PLEOSDRAFT_1060238 – DUF2470 domain-containing protein, Pleurotus ostreatus

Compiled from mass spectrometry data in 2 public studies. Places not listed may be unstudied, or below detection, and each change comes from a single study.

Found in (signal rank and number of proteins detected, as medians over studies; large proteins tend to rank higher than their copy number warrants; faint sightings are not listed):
- cultured cells [rank 920 of 3500 (2 studies, 870 to 970)]

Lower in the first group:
- xylose only vs glucose only as carbon source [Pleurotus ostreatus mycelium grown in submerged culture]: 1.6× (n=2)
- 30% glucose/70% xylose vs glucose only as carbon source [Pleurotus ostreatus mycelium grown in submerged culture]: 1.5× (n=2)